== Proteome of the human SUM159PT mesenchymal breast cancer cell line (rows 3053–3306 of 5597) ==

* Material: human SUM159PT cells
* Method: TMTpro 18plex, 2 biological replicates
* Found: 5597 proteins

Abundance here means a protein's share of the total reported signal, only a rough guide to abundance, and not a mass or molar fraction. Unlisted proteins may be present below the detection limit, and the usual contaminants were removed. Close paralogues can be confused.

3053. STK10 Serine/threonine-protein kinase 10	81 ppm
3054. MICAL1 [F-actin]-monooxygenase MICAL1	81 ppm
3055. CTBP1 C-terminal-binding protein 1	81 ppm
3056. EHMT1 Histone-lysine N-methyltransferase EHMT1	81 ppm
3057. CFAP20 Cilia- and flagella-associated protein 20	81 ppm
3058. RANBP9 Ran-binding protein 9	81 ppm
3059. MED28 Mediator of RNA polymerase II transcription subunit 28	81 ppm
3060. CLTA Clathrin light chain A	81 ppm
3061. APOL2 Apolipoprotein L2	81 ppm
3062. IL18 Interleukin-18	81 ppm
3063. CEP43 Centrosomal protein 43	81 ppm
3064. KIF20B Kinesin-like protein KIF20B	81 ppm
3065. TUBG1 Tubulin gamma-1 chain	81 ppm
3066. AVL9 Late secretory pathway protein AVL9 homolog	80 ppm
3067. STEAP3 Metalloreductase STEAP3	80 ppm
3068. PPP3CA Protein phosphatase 3 catalytic subunit alpha	80 ppm
3069. KANSL3 KAT8 regulatory NSL complex subunit 3	80 ppm
3070. TPP1 Tripeptidyl-peptidase 1	80 ppm
3071. TRIP4 Activating signal cointegrator 1	80 ppm
3072. PEF1 Peflin	80 ppm
3073. NT5C3A Cytosolic 5'-nucleotidase 3A	80 ppm
3074. MORF4L1 Mortality factor 4-like protein 1	80 ppm
3075. MYEF2 Myelin expression factor 2	80 ppm
3076. ALYREF THO complex subunit 4	80 ppm
3077. XXYLT1 Xyloside xylosyltransferase 1	80 ppm
3078. RAB9A Ras-related protein Rab-9A	80 ppm
3079. ORC2 Origin recognition complex subunit 2	80 ppm
3080. SDHAF2 Succinate dehydrogenase assembly factor 2, mitochondrial	80 ppm
3081. HSF1 Heat shock factor protein 1	80 ppm
3082. UFC1 Ubiquitin-fold modifier-conjugating enzyme 1	80 ppm
3083. MRPS25 Small ribosomal subunit protein mS25	80 ppm
3084. COX7A2 Cytochrome c oxidase subunit 7A2, mitochondrial	80 ppm
3085. UBE2T Ubiquitin-conjugating enzyme E2 T	80 ppm
3086. NDC80 Kinetochore protein NDC80 homolog	80 ppm
3087. PON2 Serum paraoxonase/arylesterase 2	80 ppm
3088. WDR73 Integrator complex assembly factor WDR73	80 ppm
3089. ZC3H18 Zinc finger CCCH domain-containing protein 18	80 ppm
3090. FBXO7 F-box only protein 7	80 ppm
3091. CCDC86 Coiled-coil domain-containing protein 86	80 ppm
3092. NEU1 Sialidase-1	80 ppm
3093. SIPA1L3 Signal-induced proliferation-associated 1-like protein 3	80 ppm
3094. NUP43 Nucleoporin Nup43	80 ppm
3095. VANGL1 Vang-like protein 1	80 ppm
3096. YRDC Threonylcarbamoyl-AMP synthase	80 ppm
3097. PRKCI Protein kinase C iota type	80 ppm
3098. WDR41 WD repeat-containing protein 41	80 ppm
3099. GOLM1 Golgi membrane protein 1	80 ppm
3100. LTV1 Protein LTV1 homolog	80 ppm
3101. PAF1 RNA polymerase II-associated factor 1 homolog	79 ppm
3102. SSR4 Translocon-associated protein subunit delta	79 ppm
3103. YKT6 Synaptobrevin homolog YKT6	79 ppm
3104. PANK3 Pantothenate kinase 3	79 ppm
3105. OTUD7B OTU domain-containing protein 7B	79 ppm
3106. MRPS18C Small ribosomal subunit protein bS18m	79 ppm
3107. TRIM32 E3 ubiquitin-protein ligase TRIM32	79 ppm
3108. VARS2 Valine--tRNA ligase, mitochondrial	79 ppm
3109. MRPS17 Small ribosomal subunit protein uS17m	79 ppm
3110. SPATS2L SPATS2-like protein	79 ppm
3111. GRB7 Growth factor receptor-bound protein 7	79 ppm
3112. ZNF644 Zinc finger protein 644	79 ppm
3113. PTDSS1 Phosphatidylserine synthase 1	79 ppm
3114. TLCD4 TLC domain-containing protein 4	79 ppm
3115. AK6 Adenylate kinase isoenzyme 6	79 ppm
3116. PAK1 Serine/threonine-protein kinase PAK 1	79 ppm
3117. DDB2 DNA damage-binding protein 2	79 ppm
3118. ZFX Zinc finger X-chromosomal protein	79 ppm
3119. WDR44 WD repeat-containing protein 44	79 ppm
3120. HEXIM1 Protein HEXIM1	79 ppm
3121. ADPRS ADP-ribosylhydrolase ARH3	78 ppm
3122. EPS8 Epidermal growth factor receptor kinase substrate 8	78 ppm
3123. BAG5 BAG family molecular chaperone regulator 5	78 ppm
3124. VPS18 Vacuolar protein sorting-associated protein 18 homolog	78 ppm
3125. ATP7A Copper-transporting ATPase 1	78 ppm
3126. TBC1D4 TBC1 domain family member 4	78 ppm
3127. EEF2K Eukaryotic elongation factor 2 kinase	78 ppm
3128. NFRKB Nuclear factor related to kappa-B-binding protein	78 ppm
3129. ATP6V1D V-type proton ATPase subunit D	78 ppm
3130. EWSR1 RNA-binding protein EWS	78 ppm
3131. OCRL Inositol polyphosphate 5-phosphatase OCRL	78 ppm
3132. STK39 STE20/SPS1-related proline-alanine-rich protein kinase	78 ppm
3133. NDUFB11 NADH dehydrogenase [ubiquinone] 1 beta subcomplex subunit 11, mitochondrial	78 ppm
3134. UBAC2 Ubiquitin-associated domain-containing protein 2	78 ppm
3135. STX12 Syntaxin-12	78 ppm
3136. TBC1D2 TBC1 domain family member 2A	78 ppm
3137. C9orf78 Splicing factor C9orf78	78 ppm
3138. CHD8 Chromodomain-helicase-DNA-binding protein 8	78 ppm
3139. ODR4 Protein odr-4 homolog	78 ppm
3140. PPM1A Protein phosphatase 1A	78 ppm
3141. POGLUT3 Protein O-glucosyltransferase 3	78 ppm
3142. RBBP6 E3 ubiquitin-protein ligase RBBP6	77 ppm
3143. FTSJ1 tRNA (cytidine(32)/guanosine(34)-2'-O)-methyltransferase	77 ppm
3144. RAB35 Ras-related protein Rab-35	77 ppm
3145. TOR1A Torsin-1A	77 ppm
3146. MTX2 Metaxin-2	77 ppm
3147. ACTBL2 Beta-actin-like protein 2	77 ppm
3148. ITM2B Integral membrane protein 2B	77 ppm
3149. MCM3AP Germinal-center associated nuclear protein	77 ppm
3150. AIDA Axin interactor, dorsalization-associated protein	77 ppm
3151. SEPTIN8 Septin-8	77 ppm
3152. LRCH4 Leucine-rich repeat and calponin homology domain-containing protein 4	77 ppm
3153. NEPRO Nucleolus and neural progenitor protein	77 ppm
3154. TTI1 TELO2-interacting protein 1 homolog	77 ppm
3155. RAPH1 Ras-associated and pleckstrin homology domains-containing protein 1	77 ppm
3156. ERCC4 DNA repair endonuclease XPF	77 ppm
3157. ATG16L1 Autophagy-related protein 16-1	77 ppm
3158. SYNJ2BP Synaptojanin-2-binding protein	77 ppm
3159. THRAP3 Thyroid hormone receptor-associated protein 3	77 ppm
3160. SH3BP1 SH3 domain-binding protein 1	77 ppm
3161. TRIM56 E3 ubiquitin-protein ligase TRIM56	77 ppm
3162. CMTR1 Cap-specific mRNA (nucleoside-2'-O-)-methyltransferase 1	77 ppm
3163. MAIP1 m-AAA protease-interacting protein 1, mitochondrial	77 ppm
3164. ASAP1 Arf-GAP with SH3 domain, ANK repeat and PH domain-containing protein 1	77 ppm
3165. NIPSNAP2 Protein NipSnap homolog 2	77 ppm
3166. ECSIT Evolutionarily conserved signaling intermediate in Toll pathway, mitochondrial	77 ppm
3167. VAMP7 Vesicle-associated membrane protein 7	77 ppm
3168. RPS29 Small ribosomal subunit protein uS14	77 ppm
3169. TMEM165 Putative divalent cation/proton antiporter TMEM165	77 ppm
3170. OMA1 Metalloendopeptidase OMA1, mitochondrial	76 ppm
3171. UGGT2 UDP-glucose:glycoprotein glucosyltransferase 2	76 ppm
3172. PTBP2 Polypyrimidine tract-binding protein 2	76 ppm
3173. PSMG1 Proteasome assembly chaperone 1	76 ppm
3174. NDUFS7 NADH dehydrogenase [ubiquinone] iron-sulfur protein 7, mitochondrial	76 ppm
3175. MTFR1L Mitochondrial fission regulator 1-like	76 ppm
3176. AP4E1 AP-4 complex subunit epsilon-1	76 ppm
3177. IKBKG NF-kappa-B essential modulator	76 ppm
3178. GIGYF2 GRB10-interacting GYF protein 2	76 ppm
3179. NDUFAF7 Protein arginine methyltransferase NDUFAF7, mitochondrial	76 ppm
3180. GNB1L Guanine nucleotide-binding protein subunit beta-like protein 1	76 ppm
3181. NCS1 Neuronal calcium sensor 1	76 ppm
3182. TLK1 Serine/threonine-protein kinase tousled-like 1	76 ppm
3183. RPS21 Small ribosomal subunit protein eS21	76 ppm
3184. MPDU1 Mannose-P-dolichol utilization defect 1 protein	76 ppm
3185. CLINT1 Clathrin interactor 1	76 ppm
3186. ZNF512B Zinc finger protein 512B	76 ppm
3187. SEC14L2 SEC14-like protein 2	76 ppm
3188. SRA1 Steroid receptor RNA activator 1	76 ppm
3189. PSMG3 Proteasome assembly chaperone 3	76 ppm
3190. YTHDF2 YTH domain-containing family protein 2	76 ppm
3191. CHMP7 Charged multivesicular body protein 7	76 ppm
3192. NCBP3 Nuclear cap-binding protein subunit 3	76 ppm
3193. PARP9 Protein mono-ADP-ribosyltransferase PARP9	76 ppm
3194. PRKACB cAMP-dependent protein kinase catalytic subunit beta	75 ppm
3195. YTHDF3 YTH domain-containing family protein 3	75 ppm
3196. TNRC6B Trinucleotide repeat-containing gene 6B protein	75 ppm
3197. WDR18 WD repeat-containing protein 18	75 ppm
3198. RNF121 E3 ubiquitin ligase RNF121	75 ppm
3199. SH3GLB2 Endophilin-B2	75 ppm
3200. SNX14 Sorting nexin-14	75 ppm
3201. STOM Stomatin	75 ppm
3202. NAA10 N-alpha-acetyltransferase 10	75 ppm
3203. DENR Density-regulated protein	75 ppm
3204. DLGAP4 Disks large-associated protein 4	75 ppm
3205. ENGASE Cytosolic endo-beta-N-acetylglucosaminidase	75 ppm
3206. PIGO GPI ethanolamine phosphate transferase 3, catalytic subunit	75 ppm
3207. SYPL1 Synaptophysin-like protein 1	75 ppm
3208. RMC1 Regulator of MON1-CCZ1 complex	75 ppm
3209. TTPAL Alpha-tocopherol transfer protein-like	75 ppm
3210. RPS26 Small ribosomal subunit protein eS26	75 ppm
3211. ARHGDIB Rho GDP-dissociation inhibitor 2	75 ppm
3212. XRCC4 DNA repair protein XRCC4	75 ppm
3213. CNPY3 Protein canopy homolog 3	75 ppm
3214. RPS6KB1 Ribosomal protein S6 kinase beta-1	75 ppm
3215. CENPQ Centromere protein Q	75 ppm
3216. MRPS35 Small ribosomal subunit protein mS35	75 ppm
3217. ARID4B AT-rich interactive domain-containing protein 4B	75 ppm
3218. MAP3K20 Mitogen-activated protein kinase kinase kinase 20	75 ppm
3219. IFT27 Intraflagellar transport protein 27 homolog	75 ppm
3220. GIT1 ARF GTPase-activating protein GIT1	75 ppm
3221. DNAJC19 Mitochondrial import inner membrane translocase subunit TIM14	75 ppm
3222. IGBP1 Immunoglobulin-binding protein 1	75 ppm
3223. TBCB Tubulin-folding cofactor B	75 ppm
3224. LSM4 U6 snRNA-associated Sm-like protein LSm4	75 ppm
3225. DAGLB Diacylglycerol lipase-beta	75 ppm
3226. SETX Probable helicase senataxin	75 ppm
3227. TOMM7 Mitochondrial import receptor subunit TOM7 homolog	75 ppm
3228. WDR7 WD repeat-containing protein 7	75 ppm
3229. EIF6 Eukaryotic translation initiation factor 6	74 ppm
3230. COX7A2L Cytochrome c oxidase subunit 7A2-like, mitochondrial	74 ppm
3231. PPP6C Serine/threonine-protein phosphatase 6 catalytic subunit	74 ppm
3232. EI24 Etoposide-induced protein 2.4 homolog	74 ppm
3233. PTCD1 Pentatricopeptide repeat-containing protein 1, mitochondrial	74 ppm
3234. LSM8 U6 snRNA-associated Sm-like protein LSm8	74 ppm
3235. FUCA1 Tissue alpha-L-fucosidase	74 ppm
3236. SMPD1 Sphingomyelin phosphodiesterase	74 ppm
3237. TBCK TBC domain-containing protein kinase-like protein	74 ppm
3238. ALAD Delta-aminolevulinic acid dehydratase	74 ppm
3239. TIMELESS Protein timeless homolog	74 ppm
3240. ANKRD52 Serine/threonine-protein phosphatase 6 regulatory ankyrin repeat subunit C	74 ppm
3241. GMDS GDP-mannose 4,6 dehydratase	74 ppm
3242. SRGAP1 SLIT-ROBO Rho GTPase-activating protein 1	74 ppm
3243. ADRM1 Proteasomal ubiquitin receptor ADRM1	74 ppm
3244. DDX19A ATP-dependent RNA helicase DDX19A	74 ppm
3245. STX16 Syntaxin-16	74 ppm
3246. DPYD Dihydropyrimidine dehydrogenase [NADP(+)]	74 ppm
3247. KIF1C Kinesin-like protein KIF1C	74 ppm
3248. MRPL23 Large ribosomal subunit protein uL23m	74 ppm
3249. STK17B Serine/threonine-protein kinase 17B	74 ppm
3250. ARHGEF18 Rho guanine nucleotide exchange factor 18	74 ppm
3251. BCAR1 Breast cancer anti-estrogen resistance protein 1	74 ppm
3252. SLC30A1 Proton-coupled zinc antiporter SLC30A1	74 ppm
3253. CHMP2A Charged multivesicular body protein 2a	74 ppm
3254. GNAI2 Guanine nucleotide-binding protein G(i) subunit alpha-2	74 ppm
3255. ITGB5 Integrin beta-5	74 ppm
3256. CCDC124 Coiled-coil domain-containing protein 124	74 ppm
3257. PEX6 Peroxisomal ATPase PEX6	74 ppm
3258. AGFG1 Arf-GAP domain and FG repeat-containing protein 1	74 ppm
3259. HPF1 Histone PARylation factor 1	74 ppm
3260. LNPK Endoplasmic reticulum junction formation protein lunapark	74 ppm
3261. POLR1D Protein POLR1D, isoform 2	74 ppm
3262. C17orf75 Protein Njmu-R1	74 ppm
3263. TACO1 Translational activator of cytochrome c oxidase 1	74 ppm
3264. NPRL3 GATOR1 complex protein NPRL3	74 ppm
3265. RPS28 Small ribosomal subunit protein eS28	74 ppm
3266. WASHC3 WASH complex subunit 3	74 ppm
3267. LRRC1 Leucine-rich repeat-containing protein 1	73 ppm
3268. NDUFAF2 NADH dehydrogenase [ubiquinone] 1 alpha subcomplex assembly factor 2	73 ppm
3269. ELP3 Elongator complex protein 3	73 ppm
3270. SF3B5 Splicing factor 3B subunit 5	73 ppm
3271. METTL14 N(6)-adenosine-methyltransferase non-catalytic subunit METTL14	73 ppm
3272. CASKIN2 Caskin-2	73 ppm
3273. AGRN Agrin	73 ppm
3274. RGS10 Regulator of G-protein signaling 10	73 ppm
3275. PHRF1 PHD and RING finger domain-containing protein 1	73 ppm
3276. LPCAT4 Lysophospholipid acyltransferase LPCAT4	73 ppm
3277. ERGIC3 Endoplasmic reticulum-Golgi intermediate compartment protein 3	73 ppm
3278. OXSM 3-oxoacyl-[acyl-carrier-protein] synthase, mitochondrial	73 ppm
3279. ACOT8 Acyl-coenzyme A thioesterase 8	73 ppm
3280. TRIR Telomerase RNA component interacting RNase	73 ppm
3281. COG5 Conserved oligomeric Golgi complex subunit 5	73 ppm
3282. DNAJB6 DnaJ homolog subfamily B member 6	73 ppm
3283. TMEM109 Voltage-gated monoatomic cation channel TMEM109	73 ppm
3284. ERCC5 DNA excision repair protein ERCC-5	73 ppm
3285. DHCR24 Delta(24)-sterol reductase	73 ppm
3286. CCDC137 Coiled-coil domain-containing protein 137	73 ppm
3287. CSGALNACT2 Chondroitin sulfate N-acetylgalactosaminyltransferase 2	73 ppm
3288. MAPK8 Mitogen-activated protein kinase 8	73 ppm
3289. NFATC2IP NFATC2-interacting protein	73 ppm
3290. NOL9 Polynucleotide 5'-hydroxyl-kinase NOL9	73 ppm
3291. TFAP2A Transcription factor AP-2-alpha	73 ppm
3292. DDR1 Epithelial discoidin domain-containing receptor 1	73 ppm
3293. SLC12A2 Solute carrier family 12 member 2	73 ppm
3294. WAC WW domain-containing adapter protein with coiled-coil	73 ppm
3295. WASL Actin nucleation-promoting factor WASL	73 ppm
3296. CDK16 Cyclin-dependent kinase 16	73 ppm
3297. PRRC1 Protein PRRC1	73 ppm
3298. CEPT1 Choline/ethanolaminephosphotransferase 1	73 ppm
3299. EMG1 Ribosomal RNA small subunit methyltransferase NEP1	73 ppm
3300. DUSP12 Dual specificity protein phosphatase 12	73 ppm
3301. PHF2 Lysine-specific demethylase PHF2	73 ppm
3302. DBI Acyl-CoA-binding protein	73 ppm
3303. SUZ12 Polycomb protein SUZ12	73 ppm
3304. ARB2A Cotranscriptional regulator ARB2A	72 ppm
3305. MROH1 Maestro heat-like repeat-containing protein family member 1	72 ppm
3306. ISOC1 Isochorismatase domain-containing protein 1	72 ppm